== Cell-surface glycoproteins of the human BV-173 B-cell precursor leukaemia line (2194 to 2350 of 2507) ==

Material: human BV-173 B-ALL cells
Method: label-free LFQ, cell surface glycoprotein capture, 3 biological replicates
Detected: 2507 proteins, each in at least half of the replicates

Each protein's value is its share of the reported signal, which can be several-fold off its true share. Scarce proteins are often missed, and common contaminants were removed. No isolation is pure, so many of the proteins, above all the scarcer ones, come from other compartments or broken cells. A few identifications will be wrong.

{"Rank": 2194, "Gene name": "RBM5", "Protein name": "RNA-binding protein 5", "Amount (ppm)": 14}
{"Rank": 2195, "Gene name": "VAPB", "Protein name": "Vesicle-associated membrane protein-associated protein B/C", "Amount (ppm)": 14}
{"Rank": 2196, "Gene name": "VMP1", "Protein name": "Vacuole membrane protein 1", "Amount (ppm)": 14}
{"Rank": 2197, "Gene name": "CSNK1G3", "Protein name": "Casein kinase I isoform gamma-3", "Amount (ppm)": 14}
{"Rank": 2198, "Gene name": "AP1B1", "Protein name": "AP-1 complex subunit beta-1", "Amount (ppm)": 14}
{"Rank": 2199, "Gene name": "PRCP", "Protein name": "Lysosomal Pro-X carboxypeptidase", "Amount (ppm)": 14}
{"Rank": 2200, "Gene name": "LILRB2", "Protein name": "Leukocyte immunoglobulin-like receptor subfamily B member 2", "Amount (ppm)": 13}
{"Rank": 2201, "Gene name": "PSD4", "Protein name": "PH and SEC7 domain-containing protein 4", "Amount (ppm)": 13}
{"Rank": 2202, "Gene name": "B4GALT7", "Protein name": "Beta-1,4-galactosyltransferase 7", "Amount (ppm)": 13}
{"Rank": 2203, "Gene name": "PELO", "Protein name": "Protein pelota homolog", "Amount (ppm)": 13}
{"Rank": 2204, "Gene name": "STIM1", "Protein name": "Stromal interaction molecule 1", "Amount (ppm)": 13}
{"Rank": 2205, "Gene name": "CIAO2B", "Protein name": "Cytosolic iron-sulfur assembly component 2B", "Amount (ppm)": 13}
{"Rank": 2206, "Gene name": "BID", "Protein name": "BH3-interacting domain death agonist", "Amount (ppm)": 13}
{"Rank": 2207, "Gene name": "LPP", "Protein name": "Lipoma-preferred partner", "Amount (ppm)": 13}
{"Rank": 2208, "Gene name": "INTS5", "Protein name": "Integrator complex subunit 5", "Amount (ppm)": 13}
{"Rank": 2209, "Gene name": "HDAC3", "Protein name": "Histone deacetylase 3", "Amount (ppm)": 13}
{"Rank": 2210, "Gene name": "MRPS18A", "Protein name": "Large ribosomal subunit protein mL66", "Amount (ppm)": 13}
{"Rank": 2211, "Gene name": "SMYD3", "Protein name": "Histone-lysine N-methyltransferase SMYD3", "Amount (ppm)": 13}
{"Rank": 2212, "Gene name": "INTS12", "Protein name": "Integrator complex subunit 12", "Amount (ppm)": 13}
{"Rank": 2213, "Gene name": "ARHGDIA", "Protein name": "Rho GDP-dissociation inhibitor 1", "Amount (ppm)": 13}
{"Rank": 2214, "Gene name": "CHTOP", "Protein name": "Chromatin target of PRMT1 protein", "Amount (ppm)": 13}
{"Rank": 2215, "Gene name": "SKIC8", "Protein name": "Superkiller complex protein 8", "Amount (ppm)": 13}
{"Rank": 2216, "Gene name": "CHD2", "Protein name": "Chromodomain-helicase-DNA-binding protein 2", "Amount (ppm)": 13}
{"Rank": 2217, "Gene name": "DAAM1", "Protein name": "Disheveled-associated activator of morphogenesis 1", "Amount (ppm)": 13}
{"Rank": 2218, "Gene name": "ECSIT", "Protein name": "Evolutionarily conserved signaling intermediate in Toll pathway, mitochondrial", "Amount (ppm)": 13}
{"Rank": 2219, "Gene name": "EXOC1", "Protein name": "Exocyst complex component 1", "Amount (ppm)": 13}
{"Rank": 2220, "Gene name": "KNOP1", "Protein name": "Lysine-rich nucleolar protein 1", "Amount (ppm)": 13}
{"Rank": 2221, "Gene name": "GPR180", "Protein name": "Integral membrane protein GPR180", "Amount (ppm)": 13}
{"Rank": 2222, "Gene name": "VAV3", "Protein name": "Guanine nucleotide exchange factor VAV3", "Amount (ppm)": 13}
{"Rank": 2223, "Gene name": "TMEM106B", "Protein name": "Transmembrane protein 106B", "Amount (ppm)": 13}
{"Rank": 2224, "Gene name": "PEBP1", "Protein name": "Phosphatidylethanolamine-binding protein 1", "Amount (ppm)": 13}
{"Rank": 2225, "Gene name": "EIF3H", "Protein name": "Eukaryotic translation initiation factor 3 subunit H", "Amount (ppm)": 13}
{"Rank": 2226, "Gene name": "S100A11", "Protein name": "Protein S100-A11", "Amount (ppm)": 13}
{"Rank": 2227, "Gene name": "TRAPPC11", "Protein name": "Trafficking protein particle complex subunit 11", "Amount (ppm)": 13}
{"Rank": 2228, "Gene name": "ISG15", "Protein name": "Ubiquitin-like protein ISG15", "Amount (ppm)": 13}
{"Rank": 2229, "Gene name": "ZRANB2", "Protein name": "Zinc finger Ran-binding domain-containing protein 2", "Amount (ppm)": 13}
{"Rank": 2230, "Gene name": "NCEH1", "Protein name": "Neutral cholesterol ester hydrolase 1", "Amount (ppm)": 13}
{"Rank": 2231, "Gene name": "FCF1", "Protein name": "rRNA-processing protein FCF1 homolog", "Amount (ppm)": 13}
{"Rank": 2232, "Gene name": "NRBP1", "Protein name": "Nuclear receptor-binding protein", "Amount (ppm)": 13}
{"Rank": 2233, "Gene name": "ANAPC7", "Protein name": "Anaphase-promoting complex subunit 7", "Amount (ppm)": 13}
{"Rank": 2234, "Gene name": "MEPCE", "Protein name": "7SK snRNA methylphosphate capping enzyme", "Amount (ppm)": 13}
{"Rank": 2235, "Gene name": "PIK3C3", "Protein name": "Phosphatidylinositol 3-kinase catalytic subunit type 3", "Amount (ppm)": 13}
{"Rank": 2236, "Gene name": "LANCL1", "Protein name": "Glutathione S-transferase LANCL1", "Amount (ppm)": 13}
{"Rank": 2237, "Gene name": "EMILIN1", "Protein name": "EMILIN-1", "Amount (ppm)": 13}
{"Rank": 2238, "Gene name": "STIM2", "Protein name": "Stromal interaction molecule 2", "Amount (ppm)": 13}
{"Rank": 2239, "Gene name": "IDH3A", "Protein name": "Isocitrate dehydrogenase [NAD] subunit alpha, mitochondrial", "Amount (ppm)": 13}
{"Rank": 2240, "Gene name": "RAB29", "Protein name": "Ras-related protein Rab-7L1", "Amount (ppm)": 13}
{"Rank": 2241, "Gene name": "SMN1", "Protein name": "Survival motor neuron protein", "Amount (ppm)": 13}
{"Rank": 2242, "Gene name": "ARHGEF7", "Protein name": "Rho guanine nucleotide exchange factor 7", "Amount (ppm)": 13}
{"Rank": 2243, "Gene name": "WNK1", "Protein name": "Serine/threonine-protein kinase WNK1", "Amount (ppm)": 12}
{"Rank": 2244, "Gene name": "CAPRIN1", "Protein name": "Caprin-1", "Amount (ppm)": 12}
{"Rank": 2245, "Gene name": "NF1", "Protein name": "Neurofibromin", "Amount (ppm)": 12}
{"Rank": 2246, "Gene name": "UBE2L6", "Protein name": "Ubiquitin/ISG15-conjugating enzyme E2 L6", "Amount (ppm)": 12}
{"Rank": 2247, "Gene name": "EMC3", "Protein name": "ER membrane protein complex subunit 3", "Amount (ppm)": 12}
{"Rank": 2248, "Gene name": "ZNF148", "Protein name": "Zinc finger protein 148", "Amount (ppm)": 12}
{"Rank": 2249, "Gene name": "TBL1XR1", "Protein name": "F-box-like/WD repeat-containing protein TBL1XR1", "Amount (ppm)": 12}
{"Rank": 2250, "Gene name": "P3H1", "Protein name": "Prolyl 3-hydroxylase 1", "Amount (ppm)": 12}
{"Rank": 2251, "Gene name": "PCYOX1L", "Protein name": "Prenylcysteine oxidase 1-like", "Amount (ppm)": 12}
{"Rank": 2252, "Gene name": "CABLES1", "Protein name": "CDK5 and ABL1 enzyme substrate 1", "Amount (ppm)": 12}
{"Rank": 2253, "Gene name": "DDX55", "Protein name": "ATP-dependent RNA helicase DDX55", "Amount (ppm)": 12}
{"Rank": 2254, "Gene name": "DIDO1", "Protein name": "Death-inducer obliterator 1", "Amount (ppm)": 12}
{"Rank": 2255, "Gene name": "CHEK1", "Protein name": "Serine/threonine-protein kinase Chk1", "Amount (ppm)": 12}
{"Rank": 2256, "Gene name": "ZNF638", "Protein name": "Zinc finger protein 638", "Amount (ppm)": 12}
{"Rank": 2257, "Gene name": "ANXA1", "Protein name": "Annexin A1", "Amount (ppm)": 12}
{"Rank": 2258, "Gene name": "UBAP2L", "Protein name": "Ubiquitin-associated protein 2-like", "Amount (ppm)": 12}
{"Rank": 2259, "Gene name": "NUP62", "Protein name": "Nuclear pore glycoprotein p62", "Amount (ppm)": 12}
{"Rank": 2260, "Gene name": "LARP4B", "Protein name": "La-related protein 4B", "Amount (ppm)": 12}
{"Rank": 2261, "Gene name": "SMU1", "Protein name": "WD40 repeat-containing protein SMU1", "Amount (ppm)": 12}
{"Rank": 2262, "Gene name": "MANBA", "Protein name": "Beta-mannosidase", "Amount (ppm)": 12}
{"Rank": 2263, "Gene name": "ADD1", "Protein name": "Alpha-adducin", "Amount (ppm)": 12}
{"Rank": 2264, "Gene name": "PPA2", "Protein name": "Inorganic pyrophosphatase 2, mitochondrial", "Amount (ppm)": 12}
{"Rank": 2265, "Gene name": "PHF3", "Protein name": "PHD finger protein 3", "Amount (ppm)": 12}
{"Rank": 2266, "Gene name": "WASF2", "Protein name": "Actin-binding protein WASF2", "Amount (ppm)": 12}
{"Rank": 2267, "Gene name": "RSBN1", "Protein name": "Lysine-specific demethylase 9", "Amount (ppm)": 12}
{"Rank": 2268, "Gene name": "CLPTM1", "Protein name": "Putative lipid scramblase CLPTM1", "Amount (ppm)": 12}
{"Rank": 2269, "Gene name": "SHPK", "Protein name": "Sedoheptulokinase", "Amount (ppm)": 12}
{"Rank": 2270, "Gene name": "CHORDC1", "Protein name": "Cysteine and histidine-rich domain-containing protein 1", "Amount (ppm)": 12}
{"Rank": 2271, "Gene name": "SORD", "Protein name": "Sorbitol dehydrogenase", "Amount (ppm)": 12}
{"Rank": 2272, "Gene name": "ACADSB", "Protein name": "Short/branched chain specific acyl-CoA dehydrogenase, mitochondrial", "Amount (ppm)": 12}
{"Rank": 2273, "Gene name": "GOPC", "Protein name": "Golgi-associated PDZ and coiled-coil motif-containing protein", "Amount (ppm)": 12}
{"Rank": 2274, "Gene name": "TAOK3", "Protein name": "Serine/threonine-protein kinase TAO3", "Amount (ppm)": 12}
{"Rank": 2275, "Gene name": "SF3B4", "Protein name": "Splicing factor 3B subunit 4", "Amount (ppm)": 12}
{"Rank": 2276, "Gene name": "CUL2", "Protein name": "Cullin-2", "Amount (ppm)": 12}
{"Rank": 2277, "Gene name": "GALNT6", "Protein name": "Polypeptide N-acetylgalactosaminyltransferase 6", "Amount (ppm)": 12}
{"Rank": 2278, "Gene name": "UBE2O", "Protein name": "(E3-independent) E2 ubiquitin-conjugating enzyme", "Amount (ppm)": 11}
{"Rank": 2279, "Gene name": "TBK1", "Protein name": "Serine/threonine-protein kinase TBK1", "Amount (ppm)": 11}
{"Rank": 2280, "Gene name": "LMF2", "Protein name": "Lipase maturation factor 2", "Amount (ppm)": 11}
{"Rank": 2281, "Gene name": "BRCC3", "Protein name": "Lys-63-specific deubiquitinase BRCC36", "Amount (ppm)": 11}
{"Rank": 2282, "Gene name": "DNAJC5", "Protein name": "DnaJ homolog subfamily C member 5", "Amount (ppm)": 11}
{"Rank": 2283, "Gene name": "DNAJC7", "Protein name": "DnaJ homolog subfamily C member 7", "Amount (ppm)": 11}
{"Rank": 2284, "Gene name": "CLN3", "Protein name": "Battenin", "Amount (ppm)": 11}
{"Rank": 2285, "Gene name": "GNL1", "Protein name": "Guanine nucleotide-binding protein-like 1", "Amount (ppm)": 11}
{"Rank": 2286, "Gene name": "MAT2B", "Protein name": "Methionine adenosyltransferase 2 subunit beta", "Amount (ppm)": 11}
{"Rank": 2287, "Gene name": "ATAD1", "Protein name": "Outer mitochondrial transmembrane helix translocase", "Amount (ppm)": 11}
{"Rank": 2288, "Gene name": "RAB9A", "Protein name": "Ras-related protein Rab-9A", "Amount (ppm)": 11}
{"Rank": 2289, "Gene name": "PRRC2C", "Protein name": "Protein PRRC2C", "Amount (ppm)": 11}
{"Rank": 2290, "Gene name": "GLB1", "Protein name": "Beta-galactosidase", "Amount (ppm)": 11}
{"Rank": 2291, "Gene name": "TBC1D4", "Protein name": "TBC1 domain family member 4", "Amount (ppm)": 11}
{"Rank": 2292, "Gene name": "BCKDHB", "Protein name": "2-oxoisovalerate dehydrogenase subunit beta, mitochondrial", "Amount (ppm)": 11}
{"Rank": 2293, "Gene name": "USP47", "Protein name": "Ubiquitin carboxyl-terminal hydrolase 47", "Amount (ppm)": 11}
{"Rank": 2294, "Gene name": "KIAA0319L", "Protein name": "Dyslexia-associated protein KIAA0319-like protein", "Amount (ppm)": 11}
{"Rank": 2295, "Gene name": "KIF4A/KIF4B", "Protein name": "Chromosome-associated kinesin KIF4A", "Amount (ppm)": 11}
{"Rank": 2296, "Gene name": "ANAPC1", "Protein name": "Anaphase-promoting complex subunit 1", "Amount (ppm)": 11}
{"Rank": 2297, "Gene name": "SEC24B", "Protein name": "Protein transport protein Sec24B", "Amount (ppm)": 11}
{"Rank": 2298, "Gene name": "CDC45", "Protein name": "Cell division control protein 45 homolog", "Amount (ppm)": 11}
{"Rank": 2299, "Gene name": "CDK12", "Protein name": "Cyclin-dependent kinase 12", "Amount (ppm)": 11}
{"Rank": 2300, "Gene name": "ERBIN", "Protein name": "Erbin", "Amount (ppm)": 11}
{"Rank": 2301, "Gene name": "ATP5IF1", "Protein name": "ATPase inhibitor, mitochondrial", "Amount (ppm)": 11}
{"Rank": 2302, "Gene name": "URB1", "Protein name": "Nucleolar pre-ribosomal-associated protein 1", "Amount (ppm)": 11}
{"Rank": 2303, "Gene name": "FRYL", "Protein name": "Protein furry homolog-like", "Amount (ppm)": 11}
{"Rank": 2304, "Gene name": "SMC5", "Protein name": "Structural maintenance of chromosomes protein 5", "Amount (ppm)": 10}
{"Rank": 2305, "Gene name": "PPIP5K2", "Protein name": "Inositol hexakisphosphate and diphosphoinositol-pentakisphosphate kinase 2", "Amount (ppm)": 10}
{"Rank": 2306, "Gene name": "SLCO4A1", "Protein name": "Solute carrier organic anion transporter family member 4A1", "Amount (ppm)": 10}
{"Rank": 2307, "Gene name": "OGFR", "Protein name": "Opioid growth factor receptor", "Amount (ppm)": 10}
{"Rank": 2308, "Gene name": "NT5C3A", "Protein name": "Cytosolic 5'-nucleotidase 3A", "Amount (ppm)": 10}
{"Rank": 2309, "Gene name": "DOCK10", "Protein name": "Dedicator of cytokinesis protein 10", "Amount (ppm)": 10}
{"Rank": 2310, "Gene name": "THAP11", "Protein name": "THAP domain-containing protein 11", "Amount (ppm)": 10}
{"Rank": 2311, "Gene name": "PRXL2A", "Protein name": "Peroxiredoxin-like 2A", "Amount (ppm)": 10}
{"Rank": 2312, "Gene name": "MAP7D1", "Protein name": "MAP7 domain-containing protein 1", "Amount (ppm)": 10}
{"Rank": 2313, "Gene name": "PARL", "Protein name": "Presenilin-associated rhomboid-like protein, mitochondrial", "Amount (ppm)": 10}
{"Rank": 2314, "Gene name": "VAT1", "Protein name": "Synaptic vesicle membrane protein VAT-1 homolog", "Amount (ppm)": 10}
{"Rank": 2315, "Gene name": "CD69", "Protein name": "Early activation antigen CD69", "Amount (ppm)": 10}
{"Rank": 2316, "Gene name": "LYPLA2", "Protein name": "Acyl-protein thioesterase 2", "Amount (ppm)": 10}
{"Rank": 2317, "Gene name": "FANCD2", "Protein name": "Fanconi anemia group D2 protein", "Amount (ppm)": 10}
{"Rank": 2318, "Gene name": "TOMM20", "Protein name": "Mitochondrial import receptor subunit TOM20 homolog", "Amount (ppm)": 10}
{"Rank": 2319, "Gene name": "MAPK1", "Protein name": "Mitogen-activated protein kinase 1", "Amount (ppm)": 10}
{"Rank": 2320, "Gene name": "THOC1", "Protein name": "THO complex subunit 1", "Amount (ppm)": 10}
{"Rank": 2321, "Gene name": "POLR2J/POLR2J3/POLR2J2", "Protein name": "DNA-directed RNA polymerase II subunit RPB11-a", "Amount (ppm)": 10}
{"Rank": 2322, "Gene name": "MED23", "Protein name": "Mediator of RNA polymerase II transcription subunit 23", "Amount (ppm)": 10}
{"Rank": 2323, "Gene name": "LIMD1", "Protein name": "LIM domain-containing protein 1", "Amount (ppm)": 10}
{"Rank": 2324, "Gene name": "RPS6KA3", "Protein name": "Ribosomal protein S6 kinase alpha-3", "Amount (ppm)": 10}
{"Rank": 2325, "Gene name": "TMEM201", "Protein name": "Transmembrane protein 201", "Amount (ppm)": 10}
{"Rank": 2326, "Gene name": "ATP6V1B2", "Protein name": "V-type proton ATPase subunit B, brain isoform", "Amount (ppm)": 10}
{"Rank": 2327, "Gene name": "ABCA1", "Protein name": "Phospholipid-transporting ATPase ABCA1", "Amount (ppm)": 10}
{"Rank": 2328, "Gene name": "NEU3", "Protein name": "Sialidase-3", "Amount (ppm)": 10}
{"Rank": 2329, "Gene name": "UBE2G2", "Protein name": "Ubiquitin-conjugating enzyme E2 G2", "Amount (ppm)": 10}
{"Rank": 2330, "Gene name": "ATP2A3", "Protein name": "Sarcoplasmic/endoplasmic reticulum calcium ATPase 3", "Amount (ppm)": 9.8}
{"Rank": 2331, "Gene name": "SERPINB1", "Protein name": "Leukocyte elastase inhibitor", "Amount (ppm)": 9.8}
{"Rank": 2332, "Gene name": "EXOSC6", "Protein name": "Exosome complex component MTR3", "Amount (ppm)": 9.8}
{"Rank": 2333, "Gene name": "MRPL17", "Protein name": "Large ribosomal subunit protein bL17m", "Amount (ppm)": 9.7}
{"Rank": 2334, "Gene name": "MLF2", "Protein name": "Myeloid leukemia factor 2", "Amount (ppm)": 9.7}
{"Rank": 2335, "Gene name": "MPP1", "Protein name": "55 kDa erythrocyte membrane protein", "Amount (ppm)": 9.6}
{"Rank": 2336, "Gene name": "SETD1A", "Protein name": "Histone-lysine N-methyltransferase SETD1A", "Amount (ppm)": 9.6}
{"Rank": 2337, "Gene name": "DHX33", "Protein name": "ATP-dependent RNA helicase DHX33", "Amount (ppm)": 9.6}
{"Rank": 2338, "Gene name": "ARRB2", "Protein name": "Beta-arrestin-2", "Amount (ppm)": 9.6}
{"Rank": 2339, "Gene name": "CD300LF", "Protein name": "CMRF35-like molecule 1", "Amount (ppm)": 9.5}
{"Rank": 2340, "Gene name": "SLFN5", "Protein name": "Schlafen family member 5", "Amount (ppm)": 9.5}
{"Rank": 2341, "Gene name": "TUT1", "Protein name": "Speckle targeted PIP5K1A-regulated poly(A) polymerase", "Amount (ppm)": 9.5}
{"Rank": 2342, "Gene name": "IL2RG", "Protein name": "Cytokine receptor common subunit gamma", "Amount (ppm)": 9.5}
{"Rank": 2343, "Gene name": "DCP1A", "Protein name": "mRNA-decapping enzyme 1A", "Amount (ppm)": 9.4}
{"Rank": 2344, "Gene name": "SSR3", "Protein name": "Translocon-associated protein subunit gamma", "Amount (ppm)": 9.4}
{"Rank": 2345, "Gene name": "PIGN", "Protein name": "GPI ethanolamine phosphate transferase 1", "Amount (ppm)": 9.4}
{"Rank": 2346, "Gene name": "ARIH1", "Protein name": "E3 ubiquitin-protein ligase ARIH1", "Amount (ppm)": 9.4}
{"Rank": 2347, "Gene name": "MAN2A2", "Protein name": "Alpha-mannosidase 2x", "Amount (ppm)": 9.3}
{"Rank": 2348, "Gene name": "THOC5", "Protein name": "THO complex subunit 5", "Amount (ppm)": 9.3}
{"Rank": 2349, "Gene name": "ARID1B", "Protein name": "AT-rich interactive domain-containing protein 1B", "Amount (ppm)": 9.3}
{"Rank": 2350, "Gene name": "NUP54", "Protein name": "Nucleoporin p54", "Amount (ppm)": 9.2}